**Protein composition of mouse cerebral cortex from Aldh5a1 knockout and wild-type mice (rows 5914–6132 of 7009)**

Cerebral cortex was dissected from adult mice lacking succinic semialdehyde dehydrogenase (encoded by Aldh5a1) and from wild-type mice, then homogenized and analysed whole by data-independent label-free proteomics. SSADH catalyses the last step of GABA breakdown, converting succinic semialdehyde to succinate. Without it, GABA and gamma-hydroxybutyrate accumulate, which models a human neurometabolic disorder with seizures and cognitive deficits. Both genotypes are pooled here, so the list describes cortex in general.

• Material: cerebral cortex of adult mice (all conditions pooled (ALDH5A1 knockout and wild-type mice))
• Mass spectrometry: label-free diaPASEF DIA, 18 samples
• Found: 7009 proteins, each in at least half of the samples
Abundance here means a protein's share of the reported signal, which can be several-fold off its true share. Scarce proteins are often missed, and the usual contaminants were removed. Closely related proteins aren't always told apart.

• Klf13 Krueppel-like factor 13 [13 ppm]
• Nrip3 Nuclear receptor-interacting protein 3 [13 ppm]
• Sptlc2 Serine palmitoyltransferase 2 [13 ppm]
• Golph3l Golgi phosphoprotein 3-like [13 ppm]
• Cnnm3 Metal transporter CNNM3 [13 ppm]
• Fer Tyrosine-protein kinase Fer [13 ppm]
• Erap1 Endoplasmic reticulum aminopeptidase 1 [13 ppm]
• Nacc2 Nucleus accumbens-associated protein 2 [13 ppm]
• Aoc3 Amine oxidase [copper-containing] 3 [13 ppm]
• P0C913 Overexpressed in colon carcinoma 1 protein homolog [13 ppm]
• Chrna4 Neuronal acetylcholine receptor subunit alpha-4 [13 ppm]
• Otud7a OTU domain-containing protein 7A [13 ppm]
• Oprm1 Mu-type opioid receptor [13 ppm]
• Gtpbp10 GTP-binding protein 10 [13 ppm]
• Prkg1 cGMP-dependent protein kinase 1 [13 ppm]
• Dnlz DNL-type zinc finger protein [13 ppm]
• Cry2 Cryptochrome-2 [13 ppm]
• Mapk8ip2 C-Jun-amino-terminal kinase-interacting protein 2 [13 ppm]
• Mgat5 Alpha-1,6-mannosylglycoprotein 6-beta-N-acetylglucosaminyltransferase A [13 ppm]
• Rbm22 Pre-mRNA-splicing factor RBM22 [13 ppm]
• Arid1a AT-rich interactive domain-containing protein 1A [13 ppm]
• Mrm3 rRNA methyltransferase 3, mitochondrial [13 ppm]
• Fkbp9 Peptidyl-prolyl cis-trans isomerase FKBP9 [13 ppm]
• Mettl13 eEF1A lysine and N-terminal methyltransferase [13 ppm]
• Ctss Cathepsin S [13 ppm]
• Washc3 WASH complex subunit 3 [13 ppm]
• Ankrd50 Ankyrin repeat domain 50 [13 ppm]
• Pan2 PAN2-PAN3 deadenylation complex catalytic subunit Pan2 [13 ppm]
• Rnf34 E3 ubiquitin-protein ligase RNF34 [13 ppm]
• Epb41l4b Erythrocyte membrane protein band 4.1 like 4b [13 ppm]
• Tgs1 Trimethylguanosine synthase [13 ppm]
• Zmynd11 Zinc finger, MYND domain containing 11 [13 ppm]
• Ccdc85b Coiled-coil domain-containing protein 85B [13 ppm]
• Grk5 G protein-coupled receptor kinase 5 [13 ppm]
• Pigu GPI-anchor transamidase component PIGU [13 ppm]
• Mettl3 N(6)-adenosine-methyltransferase catalytic subunit METTL3 [13 ppm]
• Mbd3 Methyl-CpG-binding domain protein 3 [13 ppm]
• Gls2 Glutaminase liver isoform, mitochondrial [13 ppm]
• Ints11 Integrator complex subunit 11 [13 ppm]
• Zeb2 Zinc finger E-box-binding homeobox 2 [13 ppm]
• Rb1cc1 RB1-inducible coiled-coil protein 1 [13 ppm]
• Wdr35 WD repeat-containing protein 35 [13 ppm]
• Rock1 Rho-associated protein kinase 1 [13 ppm]
• Psme4 Proteasome activator complex subunit 4 [13 ppm]
• Meis2 Homeobox protein Meis2 [13 ppm]
• Cdk11b Cyclin-dependent kinase 11B [13 ppm]
• Bicd1 Protein bicaudal D homolog 1 [13 ppm]
• Aspa Aspartoacylase [13 ppm]
• Sec14l1 SEC14-like protein 1 [13 ppm]
• Abca7 ATP-binding cassette sub-family A member 7 [13 ppm]
• Usp6nl USP6 N-terminal-like protein [13 ppm]
• Cfh Complement factor H [13 ppm]
• Xrcc4 DNA repair protein XRCC4 [13 ppm]
• Krit1 Krev interaction trapped protein 1 [13 ppm]
• Scly Selenocysteine lyase [13 ppm]
• Asic2 Acid-sensing ion channel 2 [13 ppm]
• Rbm26 RNA-binding protein 26 [13 ppm]
• Fam118a Protein FAM118A [13 ppm]
• Ivns1abp Influenza virus NS1A-binding protein homolog [13 ppm]
• Ears2 Nondiscriminating glutamyl-tRNA synthetase EARS2, mitochondrial [13 ppm]
• Cobl Protein cordon-bleu [13 ppm]
• Dcaf1 DDB1- and CUL4-associated factor 1 [13 ppm]
• Col6a1 Collagen alpha-1(VI) chain [13 ppm]
• Islr Immunoglobulin superfamily containing leucine-rich repeat protein [13 ppm]
• Cutc Copper homeostasis protein cutC homolog [13 ppm]
• Elmod2 ELMO domain-containing protein 2 [13 ppm]
• Iws1 Protein IWS1 homolog [13 ppm]
• Itga1 Integrin alpha-1 [13 ppm]
• Tmem161b Transmembrane protein 161B [13 ppm]
• Arl6ip4 ADP-ribosylation factor-like protein 6-interacting protein 4 [13 ppm]
• Rsf1 Remodeling and spacing factor 1 [13 ppm]
• Sec24d SEC24 homolog D, COPII coat complex component [13 ppm]
• Rtn2 Reticulon-2 [13 ppm]
• Ei24 Etoposide-induced protein 2.4 [13 ppm]
• Exosc5 Exosome complex component RRP46 [13 ppm]
• Yrdc Threonylcarbamoyl-AMP synthase [13 ppm]
• Mospd2 Motile sperm domain-containing protein 2 [13 ppm]
• Amz2 Archaemetzincin-2 [13 ppm]
• Trmt5 tRNA (guanine(37)-N(1))-methyltransferase [13 ppm]
• Coq7 NADPH-dependent 3-demethoxyubiquinone 3-hydroxylase, mitochondrial [13 ppm]
• Pnpla6 Patatin-like phospholipase domain-containing protein 6 [13 ppm]
• Slain2 SLAIN motif-containing protein 2 [13 ppm]
• Plxdc1 Plexin domain-containing protein 1 [13 ppm]
• Acot8 Acyl-coenzyme A thioesterase 8 [13 ppm]
• Uck2 Uridine-cytidine kinase 2 [13 ppm]
• Nudt12 NAD-capped RNA hydrolase NUDT12 [13 ppm]
• Pank2 Pantothenate kinase 2, mitochondrial [13 ppm]
• Ston2 Stonin-2 [13 ppm]
• Trim35 E3 ubiquitin-protein ligase TRIM35 [13 ppm]
• Smarca4 SWI/SNF related, matrix associated, actin dependent regulator of chromatin, subfamily a, member 4 [13 ppm]
• Asph Aspartyl/asparaginyl beta-hydroxylase [13 ppm]
• B3galt6 Beta-1,3-galactosyltransferase 6 [13 ppm]
• Snupn Snurportin-1 [13 ppm]
• Q32M26 Uncharacterized protein C11orf87 homolog [13 ppm]
• Stard3 StAR-related lipid transfer protein 3 [13 ppm]
• Elfn1 Protein ELFN1 [13 ppm]
• Clasrp CLK4-associating serine/arginine rich protein [13 ppm]
• Q922M7 Ashwin [13 ppm]
• Rab28 Ras-related protein Rab-28 [13 ppm]
• Serinc5 Serine incorporator 5 [13 ppm]
• Med21 Mediator of RNA polymerase II transcription subunit 21 [13 ppm]
• Dact3 Dapper homolog 3 [13 ppm]
• Xiap E3 ubiquitin-protein ligase XIAP [13 ppm]
• Kcnj9 G protein-activated inward rectifier potassium channel 3 [13 ppm]
• Ints5 Integrator complex subunit 5 [13 ppm]
• Hsf1 Heat shock factor protein 1 [13 ppm]
• Grin3a Glutamate receptor ionotropic, NMDA 3A [13 ppm]
• Plg Plasminogen [12 ppm]
• St8sia3 Alpha-N-acetylneuraminate alpha-2,8-sialyltransferase ST8SIA3 [12 ppm]
• Stat5b Signal transducer and activator of transcription 5B [12 ppm]
• Pir Pirin [12 ppm]
• Peak1 Inactive tyrosine-protein kinase PEAK1 [12 ppm]
• Nos1ap Carboxyl-terminal PDZ ligand of neuronal nitric oxide synthase protein [12 ppm]
• Plekhg5 Pleckstrin homology domain containing, family G (with RhoGef domain) member 5 [12 ppm]
• Cemip2 Cell surface hyaluronidase [12 ppm]
• Epb41l5 Band 4.1-like protein 5 [12 ppm]
• Gdpd5 Glycerophosphodiester phosphodiesterase domain-containing protein 5 [12 ppm]
• Pank4 4'-phosphopantetheine phosphatase [12 ppm]
• Bckdk Branched-chain alpha-ketoacid dehydrogenase kinase [12 ppm]
• Tmem151a Transmembrane protein 151A [12 ppm]
• Coch Cochlin [12 ppm]
• Mbd2 Methyl-CpG-binding domain protein 2 [12 ppm]
• B9d2 B9 domain-containing protein 2 [12 ppm]
• Pdyn Proenkephalin-B [12 ppm]
• Casp1 Caspase-1 [12 ppm]
• Ankrd52 Serine/threonine-protein phosphatase 6 regulatory ankyrin repeat subunit C [12 ppm]
• Mcmbp Mini-chromosome maintenance complex-binding protein [12 ppm]
• Cactin Splicing factor Cactin [12 ppm]
• Ppip5k2 Inositol hexakisphosphate and diphosphoinositol-pentakisphosphate kinase 2 [12 ppm]
• Usp22 Ubiquitin carboxyl-terminal hydrolase 22 [12 ppm]
• Higd1a HIG1 domain family member 1A, mitochondrial [12 ppm]
• Cdh5 Cadherin-5 [12 ppm]
• Shpk Sedoheptulokinase [12 ppm]
• Rrm2b Ribonucleoside-diphosphate reductase subunit M2 B [12 ppm]
• Il1rap Interleukin-1 receptor accessory protein [12 ppm]
• Mapkapk2 MAP kinase-activated protein kinase 2 [12 ppm]
• Chrm3 Muscarinic acetylcholine receptor M3 [12 ppm]
• Kcnn2 Small conductance calcium-activated potassium channel protein 2 [12 ppm]
• Tbc1d1 TBC1 domain family member 1 [12 ppm]
• Clmn Calmin [12 ppm]
• Rprd2 Regulation of nuclear pre-mRNA domain-containing protein 2 [12 ppm]
• Tcof1 Treacle protein [12 ppm]
• Gcc2 GRIP and coiled-coil domain-containing protein 2 [12 ppm]
• Macir Macrophage immunometabolism regulator [12 ppm]
• Zhx3 Zinc fingers and homeoboxes protein 3 [12 ppm]
• Nip7 60S ribosome subunit biogenesis protein NIP7 homolog [12 ppm]
• Kcnt2 Potassium channel subfamily T member 2 [12 ppm]
• Crip1 Cysteine-rich protein 1 [12 ppm]
• Ap4e1 AP-4 complex subunit epsilon-1 [12 ppm]
• Irs1 Insulin receptor substrate 1 [12 ppm]
• Wdtc1 WD and tetratricopeptide repeats protein 1 [12 ppm]
• Unk RING finger protein unkempt homolog [12 ppm]
• Pltp Phospholipid transfer protein [12 ppm]
• Syt17 Synaptotagmin-17 [12 ppm]
• Cyp20a1 Cytochrome P450 20A1 [12 ppm]
• Creld2 Protein disulfide isomerase Creld2 [12 ppm]
• Jam2 Junctional adhesion molecule B [12 ppm]
• Acvr1 Activin receptor type-1 [12 ppm]
• Chchd7 Coiled-coil-helix-coiled-coil-helix domain-containing protein 7 [12 ppm]
• Terf2ip Telomeric repeat-binding factor 2-interacting protein 1 [12 ppm]
• Ttc38 Tetratricopeptide repeat protein 38 [12 ppm]
• Ano10 Anoctamin-10 [12 ppm]
• Pcdhac2 Protocadherin alpha C2 [12 ppm]
• Cdk5r1 Cyclin-dependent kinase 5 activator 1 [12 ppm]
• Iqgap2 Ras GTPase-activating-like protein IQGAP2 [12 ppm]
• Zfp512b Zinc finger protein 512B [12 ppm]
• Mief1 Mitochondrial dynamics protein MID51 [12 ppm]
• Med24 Mediator of RNA polymerase II transcription subunit 24 [12 ppm]
• Nos3 Nitric oxide synthase 3 [12 ppm]
• Smg8 Nonsense-mediated mRNA decay factor SMG8 [12 ppm]
• Phactr4 Phosphatase and actin regulator 4 [12 ppm]
• Cdk5rap3 CDK5 regulatory subunit-associated protein 3 [12 ppm]
• Unc5d Netrin receptor UNC5D [12 ppm]
• Jak2 Tyrosine-protein kinase JAK2 [12 ppm]
• Plekhm2 Pleckstrin homology domain-containing family M member 2 [12 ppm]
• Susd2 Sushi domain-containing protein 2 [12 ppm]
• Rpgr X-linked retinitis pigmentosa GTPase regulator [12 ppm]
• Kiaa2013 Uncharacterized protein KIAA2013 [12 ppm]
• Kcnq5 Potassium voltage-gated channel subfamily KQT member 5 [12 ppm]
• Usp19 Ubiquitin carboxyl-terminal hydrolase 19 [12 ppm]
• Frg1 Protein FRG1 [12 ppm]
• Mnat1 CDK-activating kinase assembly factor MAT1 [12 ppm]
• Nudt18 8-oxo-dGDP phosphatase NUDT18 [12 ppm]
• Lrch1 Leucine-rich repeat and calponin homology domain-containing protein 1 [12 ppm]
• Srgap1 SLIT-ROBO Rho GTPase-activating protein 1 [12 ppm]
• L3hypdh Trans-L-3-hydroxyproline dehydratase [12 ppm]
• Nup107 Nuclear pore complex protein Nup107 [12 ppm]
• Mrps33 Small ribosomal subunit protein mS33 [12 ppm]
• Ddx18 ATP-dependent RNA helicase DDX18 [12 ppm]
• Carmil3 Capping protein, Arp2/3 and myosin-I linker protein 3 [12 ppm]
• Ermn Ermin [12 ppm]
• Parg poly(ADP-ribose) glycohydrolase [12 ppm]
• Ndn Necdin [12 ppm]
• Ric8b Chaperone Ric-8B [12 ppm]
• Pcsk1 Neuroendocrine convertase 1 [12 ppm]
• Fcgrt IgG receptor FcRn large subunit p51 [12 ppm]
• Susd5 Sushi domain containing 5 [12 ppm]
• Scd2 Stearoyl-CoA desaturase 2 [12 ppm]
• Nxn Nucleoredoxin [12 ppm]
• Rcor3 REST corepressor 3 [12 ppm]
• Col6a3 Collagen, type VI, alpha 3 [12 ppm]
• Raver1 Ribonucleoprotein PTB-binding 1 [12 ppm]
• Ttbk2 Tau-tubulin kinase 2 [12 ppm]
• Rpf2 Ribosome production factor 2 homolog [12 ppm]
• Scaf1 Splicing factor, arginine/serine-rich 19 [12 ppm]
• Terf2 Telomeric repeat-binding factor 2 [12 ppm]
• Ada Adenosine deaminase [12 ppm]
• Sumf2 Inactive C-alpha-formylglycine-generating enzyme 2 [12 ppm]
• Gstm2 Glutathione S-transferase Mu 2 [12 ppm]
• Dennd6a Protein DENND6A [12 ppm]
• Creg2 Protein CREG2 [12 ppm]
• Fen1 Flap endonuclease 1 [12 ppm]
• Radil Ras-associating and dilute domain-containing protein [12 ppm]
• Ifit3 Interferon-induced protein with tetratricopeptide repeats 3 [12 ppm]
• Stn1 CST complex subunit STN1 [12 ppm]
• Sh3bp5l SH3 domain-binding protein 5-like [12 ppm]
• Med29 Mediator of RNA polymerase II transcription subunit 29 [12 ppm]
• Itih5 Inter-alpha-trypsin inhibitor heavy chain H5 [12 ppm]
• Ap1ar Adaptor-related protein complex 1 associated regulatory protein [12 ppm]